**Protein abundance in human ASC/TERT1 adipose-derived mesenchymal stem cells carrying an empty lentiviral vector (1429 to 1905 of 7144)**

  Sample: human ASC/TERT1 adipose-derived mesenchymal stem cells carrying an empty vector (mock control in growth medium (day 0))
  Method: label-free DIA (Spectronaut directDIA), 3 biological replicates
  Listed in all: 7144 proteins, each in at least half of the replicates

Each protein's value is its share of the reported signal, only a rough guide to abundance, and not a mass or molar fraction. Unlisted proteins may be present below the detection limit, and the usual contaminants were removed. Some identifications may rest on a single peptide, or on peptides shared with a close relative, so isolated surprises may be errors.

symbol	protein_name	share (ppm)
GOT1	Aspartate aminotransferase, cytoplasmic	80
ACTL6A	Actin-like protein 6A	80
MCM4	DNA replication licensing factor MCM4	80
AIFM1	Apoptosis-inducing factor 1, mitochondrial	80
VPS4B	Vacuolar protein sorting-associated protein 4B	79
SLC39A14	Metal cation symporter ZIP14	79
WDR77	Methylosome protein WDR77	79
KDR	Vascular endothelial growth factor receptor 2	79
RBBP7	Histone-binding protein RBBP7	79
NIT1	Deaminated glutathione amidase	79
ASL	Argininosuccinate lyase	79
CTBP1	C-terminal-binding protein 1	79
RASA1	Ras GTPase-activating protein 1	79
XPO7	Exportin-7	79
SF3A2	Splicing factor 3A subunit 2	79
MRPS23	Small ribosomal subunit protein mS23	78
QARS1	Glutamine--tRNA ligase	78
ZC3HAV1	Zinc finger CCCH-type antiviral protein 1	78
SUMF2	Inactive C-alpha-formylglycine-generating enzyme 2	78
ARFGAP2	ADP-ribosylation factor GTPase-activating protein 2	78
POTEJ	POTE ankyrin domain family member J	78
TIPRL	TIP41-like protein	78
PACS1	Phosphofurin acidic cluster sorting protein 1	78
HINT1	Adenosine 5'-monophosphoramidase HINT1	78
RAB22A	Ras-related protein Rab-22A	78
PTK2	Focal adhesion kinase 1	78
TIMP1	Metalloproteinase inhibitor 1	78
EHD1	EH domain-containing protein 1	77
FAM98B	Protein FAM98B	77
OCIAD1	OCIA domain-containing protein 1	77
ATP5MG	ATP synthase F(0) complex subunit g, mitochondrial	77
LUZP1	Leucine zipper protein 1	77
ACAA1	3-ketoacyl-CoA thiolase, peroxisomal	77
MVD	Diphosphomevalonate decarboxylase	77
PSMB9	Proteasome subunit beta type-9	77
DDX23	Probable ATP-dependent RNA helicase DDX23	77
CSNK2B	Casein kinase II subunit beta	76
MLLT1	Protein ENL	76
YIPF4	Protein YIPF4	76
ESYT1	Extended synaptotagmin-1	76
HSPB6	Heat shock protein beta-6	76
TJP2	Tight junction protein 2	76
SERPINB6	Serpin B6	76
RALB	Ras-related protein Ral-B	76
CHMP2A	Charged multivesicular body protein 2a	76
LSM6	U6 snRNA-associated Sm-like protein LSm6	76
CSDE1	Cold shock domain-containing protein E1	76
NES	Nestin	76
ATXN10	Ataxin-10	76
NDUFAB1	Acyl carrier protein, mitochondrial	76
NOP10	H/ACA ribonucleoprotein complex subunit 3	76
EPS8	Epidermal growth factor receptor kinase substrate 8	75
SF1	Splicing factor 1	75
NOTCH2	Neurogenic locus notch homolog protein 2	75
SLC35B2	Adenosine 3'-phospho 5'-phosphosulfate transporter 1	75
NUP205	Nuclear pore complex protein Nup205	75
PSPH	Phosphoserine phosphatase	75
ME2	NAD-dependent malic enzyme, mitochondrial	75
IPO9	Importin-9	75
CPM	Carboxypeptidase M	75
ATXN2L	Ataxin-2-like protein	75
RAE1	mRNA export factor RAE1	75
SSR1	Translocon-associated protein subunit alpha	75
TSPAN3	Tetraspanin-3	75
PTPA	Serine/threonine-protein phosphatase 2A activator	75
BAG3	BAG family molecular chaperone regulator 3	75
RAD50	DNA repair protein RAD50	75
SP7	Transcription factor Sp7	75
SAMHD1	Deoxynucleoside triphosphate triphosphohydrolase SAMHD1	75
PHLDB1	Pleckstrin homology-like domain family B member 1	74
TSPAN31	Tetraspanin-31	74
SH3KBP1	SH3 domain-containing kinase-binding protein 1	74
IPO4	Importin-4	74
CD99	CD99 antigen	74
ARHGAP17	Rho GTPase-activating protein 17	74
AAMDC	Mth938 domain-containing protein	74
ACAT2	Acetyl-CoA acetyltransferase, cytosolic	74
CNOT1	CCR4-NOT transcription complex subunit 1	74
ABRACL	Costars family protein ABRACL	74
RPS29	Small ribosomal subunit protein uS14	74
SGSH	N-sulphoglucosamine sulphohydrolase	73
HMOX1	Heme oxygenase 1	73
GPHN	Gephyrin	73
SEC16A	Protein transport protein Sec16A	73
M6PR	Cation-dependent mannose-6-phosphate receptor	73
SF3A1	Splicing factor 3A subunit 1	73
PGRMC2	Membrane-associated progesterone receptor component 2	73
LARP1	La-related protein 1	73
DCXR	L-xylulose reductase	73
LPXN	Leupaxin	72
AKR1C1	Aldo-keto reductase family 1 member C1	72
SCD	Stearoyl-CoA desaturase	72
C11orf68	UPF0696 protein C11orf68	72
FAHD2A	Oxaloacetate tautomerase FAHD2A, mitochondrial	72
PRPF40A	Pre-mRNA-processing factor 40 homolog A	72
RIN1	Ras and Rab interactor 1	72
PLD3	5'-3' exonuclease PLD3	72
MCM6	DNA replication licensing factor MCM6	72
TST	Thiosulfate sulfurtransferase	72
MT-ATP6	ATP synthase F(0) complex subunit a	72
LPP	Lipoma-preferred partner	71
TTLL12	Tubulin--tyrosine ligase-like protein 12	71
SNRPF	Small nuclear ribonucleoprotein F	71
PXN	Paxillin	71
NAE1	NEDD8-activating enzyme E1 regulatory subunit	71
USP9X	Ubiquitin carboxyl-terminal hydrolase 9X	71
IDH3B	Isocitrate dehydrogenase [NAD] subunit beta, mitochondrial	71
MCM5	DNA replication licensing factor MCM5	71
EPS15L1	Epidermal growth factor receptor substrate 15-like 1	71
RPS6KC1	Ribosomal protein S6 kinase delta-1	71
SUCLA2	Succinate--CoA ligase [ADP-forming] subunit beta, mitochondrial	71
MRTO4	mRNA turnover protein 4 homolog	71
IDI1	Isopentenyl-diphosphate Delta-isomerase 1	71
SNRNP70	U1 small nuclear ribonucleoprotein 70 kDa	71
DDX21	Nucleolar RNA helicase 2	71
PICALM	Phosphatidylinositol-binding clathrin assembly protein	71
PHF5A	PHD finger-like domain-containing protein 5A	70
RIC8A	Chaperone Ric-8A	70
SLIRP	SRA stem-loop-interacting RNA-binding protein, mitochondrial	70
VPS37A	Vacuolar protein sorting-associated protein 37A	70
TIAL1	Nucleolysin TIAR	70
PAFAH1B3	Platelet-activating factor acetylhydrolase IB subunit alpha1	70
BACC1	BPTF-associated chromatin complex component 1	70
ARHGEF1	Rho guanine nucleotide exchange factor 1	70
TXNL1	Thioredoxin-like protein 1	70
NDUFS3	NADH dehydrogenase [ubiquinone] iron-sulfur protein 3, mitochondrial	70
ACIN1	Apoptotic chromatin condensation inducer in the nucleus	70
AKR7A2	Aflatoxin B1 aldehyde reductase member 2	70
ARHGEF17	Rho guanine nucleotide exchange factor 17	70
PFDN4	Prefoldin subunit 4	70
PMVK	Phosphomevalonate kinase	70
PARP4	Protein mono-ADP-ribosyltransferase PARP4	70
NCLN	BOS complex subunit NCLN	70
NAT10	RNA cytidine acetyltransferase	70
HSP90AB2P	Putative heat shock protein HSP 90-beta 2	70
RHOA	Transforming protein RhoA	70
MMUT	Methylmalonyl-CoA mutase, mitochondrial	70
NNT	NAD(P) transhydrogenase, mitochondrial	70
LSM7	U6 snRNA-associated Sm-like protein LSm7	70
TIMM44	Mitochondrial import inner membrane translocase subunit TIM44	69
RABL3	Rab-like protein 3	69
SNRNP40	U5 small nuclear ribonucleoprotein 40 kDa protein	69
CLPS	Colipase	69
IST1	IST1 homolog	69
DNAJC10	DnaJ homolog subfamily C member 10	69
TSG101	Tumor susceptibility gene 101 protein	69
FNDC3A	Fibronectin type-III domain-containing protein 3A	69
CDC5L	Cell division cycle 5-like protein	69
NUP88	Nuclear pore complex protein Nup88	69
AP1G1	AP-1 complex subunit gamma-1	69
ATXN7L3B	Ataxin-7-like protein 3B	69
KPNA3	Importin subunit alpha-4	69
TSNAX	Translin-associated protein X	69
GABARAPL1	Gamma-aminobutyric acid receptor-associated protein-like 1	68
TOM1L2	TOM1-like protein 2	68
ABI1	Abl interactor 1	68
TAPBP	Tapasin	68
CBR3	Carbonyl reductase [NADPH] 3	68
NEK9	Serine/threonine-protein kinase Nek9	68
PPID	Peptidyl-prolyl cis-trans isomerase D	68
CHMP1A	Charged multivesicular body protein 1a	68
PCYT2	Ethanolamine-phosphate cytidylyltransferase	68
RCC1	Regulator of chromosome condensation	68
SLC7A5	Large neutral amino acids transporter small subunit 1	68
NRCAM	Neuronal cell adhesion molecule	68
LRRFIP2	Leucine-rich repeat flightless-interacting protein 2	68
NUP214	Nuclear pore complex protein Nup214	68
RWDD1	RWD domain-containing protein 1	68
PDCD4	Programmed cell death protein 4	68
C13orf46	Uncharacterized protein C13orf46	68
NOLC1	Nucleolar and coiled-body phosphoprotein 1	67
LRRFIP1	Leucine-rich repeat flightless-interacting protein 1	67
THOP1	Thimet oligopeptidase	67
UBXN1	UBX domain-containing protein 1	67
TXLNA	Alpha-taxilin	67
VPS4A	Vacuolar protein sorting-associated protein 4A	67
BCKDHA	2-oxoisovalerate dehydrogenase subunit alpha, mitochondrial	67
AIP	AH receptor-interacting protein	67
PNPT1	Polyribonucleotide nucleotidyltransferase 1, mitochondrial	67
TGOLN2	Trans-Golgi network integral membrane protein 2	67
IAH1	Isoamyl acetate-hydrolyzing esterase 1 homolog	67
SNAP23	Synaptosomal-associated protein 23	66
PTRHD1	Putative peptidyl-tRNA hydrolase PTRHD1	66
RABGGTA	Geranylgeranyl transferase type-2 subunit alpha	66
NIT2	Omega-amidase NIT2	66
TMED4	Transmembrane emp24 domain-containing protein 4	66
DYNLL1	Dynein light chain 1, cytoplasmic	66
ECHDC1	Ethylmalonyl-CoA decarboxylase	66
NDUFS6	NADH dehydrogenase [ubiquinone] iron-sulfur protein 6, mitochondrial	66
CHST2	Carbohydrate sulfotransferase 2	66
TMEM43	Transmembrane protein 43	66
NUMB	Protein numb homolog	66
NDUFA10	NADH dehydrogenase [ubiquinone] 1 alpha subcomplex subunit 10, mitochondrial	66
FAM114A2	Protein FAM114A2	66
MAP4K4	Mitogen-activated protein kinase kinase kinase kinase 4	66
UBE2E3	Ubiquitin-conjugating enzyme E2 E3	66
DUSP3	Dual specificity protein phosphatase 3	65
SPCS2	Signal peptidase complex subunit 2	65
PAIP1	Polyadenylate-binding protein-interacting protein 1	65
MCM2	DNA replication licensing factor MCM2	65
TUBG1	Tubulin gamma-1 chain	65
STX5	Syntaxin-5	65
SRBD1	S1 RNA-binding domain-containing protein 1	65
GNAS	Guanine nucleotide-binding protein G(s) subunit alpha isoforms short	65
WBP2	WW domain-binding protein 2	65
STK24	Serine/threonine-protein kinase 24	65
DDR2	Discoidin domain-containing receptor 2	65
FHL1	Four and a half LIM domains protein 1	65
MAP1LC3B2/MAP1LC3B	Microtubule-associated protein 1 light chain 3 beta 2	65
ADIRF	Adipogenesis regulatory factor	65
SMAD3	Mothers against decapentaplegic homolog 3	64
SCAMP2	Secretory carrier-associated membrane protein 2	64
DLD	Dihydrolipoyl dehydrogenase, mitochondrial	64
MCU	Calcium uniporter protein, mitochondrial	64
SCCPDH	Saccharopine dehydrogenase-like oxidoreductase	64
MAP7D1	MAP7 domain-containing protein 1	64
IDH3G	Isocitrate dehydrogenase [NAD] subunit gamma, mitochondrial	64
RECK	Reversion-inducing cysteine-rich protein with Kazal motifs	64
IFI35	Interferon-induced 35 kDa protein	64
AKT1S1	Proline-rich AKT1 substrate 1	64
TMEM123	Porimin	64
ACOT13	Acyl-coenzyme A thioesterase 13	64
CKAP5	Cytoskeleton-associated protein 5	64
STAT3	Signal transducer and activator of transcription 3	64
BOLA2	BolA-like protein 2	64
SCFD1	Sec1 family domain-containing protein 1	64
TRIM25	E3 ubiquitin/ISG15 ligase TRIM25	64
PCOLCE	Procollagen C-endopeptidase enhancer 1	64
SSRP1	FACT complex subunit SSRP1	64
MACROD1	ADP-ribose glycohydrolase MACROD1	63
SAE1	SUMO-activating enzyme subunit 1	63
XRN2	5'-3' exoribonuclease 2	63
SERPINE1	Plasminogen activator inhibitor 1	63
SNX9	Sorting nexin-9	63
USP7	Ubiquitin carboxyl-terminal hydrolase 7	63
ATP2B1	Plasma membrane calcium-transporting ATPase 1	63
UBE2Z	Ubiquitin-conjugating enzyme E2 Z	63
EIF2A	Eukaryotic translation initiation factor 2A	63
HARS2	Histidine--tRNA ligase, mitochondrial	63
PRPF4	U4/U6 small nuclear ribonucleoprotein Prp4	63
EDC4	Enhancer of mRNA-decapping protein 4	63
RABL6	Rab-like protein 6	63
VPS29	Vacuolar protein sorting-associated protein 29	63
VAMP3	Vesicle-associated membrane protein 3	63
ECPAS	Proteasome adapter and scaffold protein ECM29	63
RANBP3	Ran-binding protein 3	62
MACF1	Microtubule-actin cross-linking factor 1, isoforms 1/2/3/4/5	62
DDX46	Probable ATP-dependent RNA helicase DDX46	62
CTNNB1	Catenin beta-1	62
ADGRL3	Adhesion G protein-coupled receptor L3	62
RAB34	Ras-related protein Rab-34	62
DR1	Protein Dr1	62
GOLPH3	Golgi phosphoprotein 3	62
SYAP1	Synapse-associated protein 1	62
NDUFB9	NADH dehydrogenase [ubiquinone] 1 beta subcomplex subunit 9	62
DRG2	Developmentally-regulated GTP-binding protein 2	62
SART3	Spliceosome associated factor 3, U4/U6 recycling protein	62
NAGA	Alpha-N-acetylgalactosaminidase	61
GLT8D1	Glycosyltransferase 8 domain-containing protein 1	61
RRAGA	Ras-related GTP-binding protein A	61
LGALS3BP	Galectin-3-binding protein	61
SEC24A	Protein transport protein Sec24A	61
EPS15	Epidermal growth factor receptor substrate 15	61
OPA1	Dynamin-like GTPase OPA1, mitochondrial	61
WASHC4	WASH complex subunit 4	61
SLK	STE20-like serine/threonine-protein kinase	61
BAX	Apoptosis regulator BAX	61
NDUFA2	NADH dehydrogenase [ubiquinone] 1 alpha subcomplex subunit 2	61
NPTN	Neuroplastin	61
UBE2K	Ubiquitin-conjugating enzyme E2 K	61
PPP3R1	Calcineurin subunit B type 1	61
BARGIN/SH3BP1	Bargin	61
GAPVD1	GTPase-activating protein and VPS9 domain-containing protein 1	60
ERCC5	DNA excision repair protein ERCC-5	60
OCC1	Overexpressed in colon carcinoma 1 protein	60
VASN	Vasorin	60
EXOC3	Exocyst complex component 3	60
HEXIM2	Protein HEXIM2	60
CSTF2	Cleavage stimulation factor subunit 2	60
PDP1	[Pyruvate dehydrogenase [acetyl-transferring]]-phosphatase 1, mitochondrial	60
EMC1	ER membrane protein complex subunit 1	60
GUK1	Guanylate kinase	60
SEC62	Translocation protein SEC62	60
EPN1	Epsin-1	60
GOLGA2	Golgin subfamily A member 2	60
PC	Pyruvate carboxylase, mitochondrial	59
PIP4K2A	Phosphatidylinositol 5-phosphate 4-kinase type-2 alpha	59
GALNT1	Polypeptide N-acetylgalactosaminyltransferase 1	59
LYPLAL1	Lysophospholipase-like protein 1	59
MDP1	Magnesium-dependent phosphatase 1	59
SON	Protein SON	59
YTHDF1	YTH domain-containing family protein 1	59
MRPS28	Small ribosomal subunit protein bS1m	59
MRPL39	Large ribosomal subunit protein mL39	59
CYB5A	Cytochrome b5	59
EXOC7	Exocyst complex component 7	59
ACADSB	Short/branched chain specific acyl-CoA dehydrogenase, mitochondrial	59
SELENOM	Selenoprotein M	59
MGAT1	Alpha-1,3-mannosyl-glycoprotein 2-beta-N-acetylglucosaminyltransferase	59
MRPS22	Small ribosomal subunit protein mS22	59
PTPN23	Tyrosine-protein phosphatase non-receptor type 23	59
RELA	Transcription factor p65	59
C6orf120	UPF0669 protein C6orf120	59
RAB21	Ras-related protein Rab-21	59
PITRM1	Presequence protease, mitochondrial	59
CUL5	Cullin-5	59
KLC4	Kinesin light chain 4	59
PSMG1	Proteasome assembly chaperone 1	59
EIF1AX	Eukaryotic translation initiation factor 1A, X-chromosomal	59
PDCD10	Programmed cell death protein 10	59
HSD17B12	Very-long-chain 3-oxoacyl-CoA reductase	59
NECAP2	Adaptin ear-binding coat-associated protein 2	59
NIF3L1	NIF3-like protein 1	59
SRPRB	Signal recognition particle receptor subunit beta	58
PMPCA	Mitochondrial-processing peptidase subunit alpha	58
ENOPH1	Enolase-phosphatase E1	58
RAB13	Ras-related protein Rab-13	58
RBFOX2	RNA binding protein fox-1 homolog 2	58
GYS1	Glycogen [starch] synthase, muscle	58
SEPTIN8	Septin-8	58
NCSTN	Nicastrin	58
CHP1	Calcineurin B homologous protein 1	58
BPNT2	Golgi-resident adenosine 3',5'-bisphosphate 3'-phosphatase	58
BCAP31	B-cell receptor-associated protein 31	58
TPMT	Thiopurine S-methyltransferase	58
PLCH1	1-phosphatidylinositol 4,5-bisphosphate phosphodiesterase eta-1	58
MRPS18B	Small ribosomal subunit protein mS40	58
COPS3	COP9 signalosome complex subunit 3	58
TRIP10	Cdc42-interacting protein 4	58
DFFA	DNA fragmentation factor subunit alpha	58
GMPR2	GMP reductase 2	58
SERPINB1	Leukocyte elastase inhibitor	57
VAC14	Protein VAC14 homolog	57
MRPS7	Small ribosomal subunit protein uS7m	57
PFDN6	Prefoldin subunit 6	57
ARGLU1	Arginine and glutamate-rich protein 1	57
MAGED2	Melanoma-associated antigen D2	57
FNTA	Protein farnesyltransferase/geranylgeranyltransferase type-1 subunit alpha	57
PPP2R5D	Serine/threonine-protein phosphatase 2A 56 kDa regulatory subunit delta isoform	57
FKBP15	FK506-binding protein 15	57
ARL6IP5	PRA1 family protein 3	57
CDC42BPA	Serine/threonine-protein kinase MRCK alpha	57
SLC12A4	Solute carrier family 12 member 4	57
SCRIB	Protein scribble homolog	57
WASL	Actin nucleation-promoting factor WASL	57
RRAS	Ras-related protein R-Ras	57
GOLGB1	Golgin subfamily B member 1	57
SDHA	Succinate dehydrogenase [ubiquinone] flavoprotein subunit, mitochondrial	57
CYB5B	Cytochrome b5 type B	57
GNG12	Guanine nucleotide-binding protein G(I)/G(S)/G(O) subunit gamma-12	57
IGBP1	Immunoglobulin-binding protein 1	57
POLDIP2	Polymerase delta-interacting protein 2	57
UTP14A	U3 small nucleolar RNA-associated protein 14 homolog A	57
CNPY3	Protein canopy homolog 3	57
GSDME	Gasdermin-E	57
PLCG1	1-phosphatidylinositol 4,5-bisphosphate phosphodiesterase gamma-1	57
NFKB2	Nuclear factor NF-kappa-B p100 subunit	57
DNPEP	Aspartyl aminopeptidase	57
BCKDHB	2-oxoisovalerate dehydrogenase subunit beta, mitochondrial	57
CUL3	Cullin-3	56
ACSL4	Long-chain-fatty-acid--CoA ligase 4	56
RAB5A	Ras-related protein Rab-5A	56
ARL1	ADP-ribosylation factor-like protein 1	56
PLPBP	Pyridoxal phosphate homeostasis protein	56
UMPS	Uridine 5'-monophosphate synthase	56
AGPS	Alkyldihydroxyacetonephosphate synthase, peroxisomal	56
SLC3A2	Amino acid transporter heavy chain SLC3A2	56
GSK3B	Glycogen synthase kinase-3 beta	56
GBP1	Guanylate-binding protein 1	56
SORBS3	Vinexin	56
CHD4	Chromodomain-helicase-DNA-binding protein 4	56
PDE12	2',5'-phosphodiesterase 12	56
MRPS10	Small ribosomal subunit protein uS10m	56
GNAQ	Guanine nucleotide-binding protein G(q) subunit alpha	56
FBLN1	Fibulin-1	56
ADPGK	ADP-dependent glucokinase	55
ANKFY1	Rabankyrin-5	55
WIPF1	WAS/WASL-interacting protein family member 1	55
ARF5	ADP-ribosylation factor 5	55
ADSL	Adenylosuccinate lyase	55
STXBP3	Syntaxin-binding protein 3	55
GFPT2	Glutamine--fructose-6-phosphate aminotransferase [isomerizing] 2	55
PSMD10	26S proteasome non-ATPase regulatory subunit 10	55
FKBP14	Peptidyl-prolyl cis-trans isomerase FKBP14	55
CHORDC1	Cysteine and histidine-rich domain-containing protein 1	55
DNAJC8	DnaJ homolog subfamily C member 8	55
MAP1S	Microtubule-associated protein 1S	55
RPS23	Small ribosomal subunit protein uS12	55
ADRM1	Proteasomal ubiquitin receptor ADRM1	55
CDC42BPB	Serine/threonine-protein kinase MRCK beta	55
MARCKSL1	MARCKS-related protein	55
RPS15	Small ribosomal subunit protein uS19	55
COPS7A	COP9 signalosome complex subunit 7a	55
PCCA	Propionyl-CoA carboxylase alpha chain, mitochondrial	55
GATD1	Glutamine amidotransferase-like class 1 domain-containing protein 1	55
DDX27	Probable ATP-dependent RNA helicase DDX27	54
NXN	Nucleoredoxin	54
SACM1L	Phosphatidylinositol-3-phosphatase SAC1	54
ATP10B	Phospholipid-transporting ATPase VB	54
TOLLIP	Toll-interacting protein	54
IFT27	Intraflagellar transport protein 27 homolog	54
PIR	Pirin	54
GNB4	Guanine nucleotide-binding protein subunit beta-4	54
SF3B4	Splicing factor 3B subunit 4	54
ATP6V1C1	V-type proton ATPase subunit C 1	54
RNF213	E3 ubiquitin-protein ligase RNF213	54
CLIP2	CAP-Gly domain-containing linker protein 2	54
PGP	Glycerol-3-phosphate phosphatase	54
PLAA	Phospholipase A-2-activating protein	54
MTHFD1L	Monofunctional C1-tetrahydrofolate synthase, mitochondrial	54
CHMP5	Charged multivesicular body protein 5	54
TMEM263	Transmembrane protein 263	54
AFG3L2	Mitochondrial inner membrane m-AAA protease component AFG3L2	54
UAP1L1	UDP-N-acetylhexosamine pyrophosphorylase-like protein 1	53
ADCY3	Adenylate cyclase type 3	53
KIF2A	Kinesin-like protein KIF2A	53
NAXE	NAD(P)H-hydrate epimerase	53
DENR	Density-regulated protein	53
ZNF230	Zinc finger protein 230	53
PIGK	GPI-anchor transamidase	53
USP15	Ubiquitin carboxyl-terminal hydrolase 15	53
TCERG1	Transcription elongation regulator 1	53
SAP18	Histone deacetylase complex subunit SAP18	53
RABAC1	Prenylated Rab acceptor protein 1	53
MXRA7	Matrix-remodeling-associated protein 7	53
NMT1	Glycylpeptide N-tetradecanoyltransferase 1	53
DOCK7	Dedicator of cytokinesis protein 7	53
DCTPP1	dCTP pyrophosphatase 1	53
COX5A	Cytochrome c oxidase subunit 5A, mitochondrial	53
WDR26	WD repeat-containing protein 26	53
TSFM	Elongation factor Ts, mitochondrial	53
EIF2B5	Translation initiation factor eIF2B subunit epsilon	53
IGF2BP1	Insulin-like growth factor 2 mRNA-binding protein 1	53
NMI	N-myc-interactor	53
HSPA4L	Heat shock 70 kDa protein 4L	53
RBM25	RNA-binding protein 25	53
CYP27A1	Sterol 26-hydroxylase, mitochondrial	53
ADD3	Gamma-adducin	53
OSTF1	Osteoclast-stimulating factor 1	52
RAB3GAP2	Rab3 GTPase-activating protein non-catalytic subunit	52
PDPR	Pyruvate dehydrogenase phosphatase regulatory subunit, mitochondrial	52
THUMPD1	THUMP domain-containing protein 1	52
COPZ2	Coatomer subunit zeta-2	52
PRPSAP2	Phosphoribosyl pyrophosphate synthase-associated protein 2	52
MRPS35	Small ribosomal subunit protein mS35	52
PRRC2A	Protein PRRC2A	52
DDX42	ATP-dependent RNA helicase DDX42	52
FLOT1	Flotillin-1	52
TRIP6	Thyroid receptor-interacting protein 6	52
MRPS27	Small ribosomal subunit protein mS27	52
MYO1E	Unconventional myosin-Ie	52
DDX18	ATP-dependent RNA helicase DDX18	52
ASMTL	Probable bifunctional dTTP/UTP pyrophosphatase/methyltransferase protein	52
GNL1	Guanine nucleotide-binding protein-like 1	52
WASHC2A	WASH complex subunit 2A	52
UBQLN2	Ubiquilin-2	52
CPSF3	Cleavage and polyadenylation specificity factor subunit 3	52
RAC1	Ras-related C3 botulinum toxin substrate 1	52
COL5A2	Collagen alpha-2(V) chain	52
ZNF326	DBIRD complex subunit ZNF326	52
GMFB	Glia maturation factor beta	52
SKIC2	Superkiller complex protein 2	52
SETD7	Histone-lysine N-methyltransferase SETD7	52
HEATR1	HEAT repeat-containing protein 1	52
FABP3	Fatty acid-binding protein, heart	52
PMM2	Phosphomannomutase 2	51
CPQ	Carboxypeptidase Q	51
MTREX	Exosome RNA helicase MTR4	51
PLXNB2	Plexin-B2	51
NHERF1	Na(+)/H(+) exchange regulatory cofactor NHE-RF1	51
FYCO1	FYVE and coiled-coil domain-containing protein 1	51
HRAS	GTPase HRas	51
VAPB	Vesicle-associated membrane protein-associated protein B/C	51
DST	Dystonin	51
SMN1	Survival motor neuron protein	51
ATOX1	Copper transport protein ATOX1	51
SMU1	WD40 repeat-containing protein SMU1	51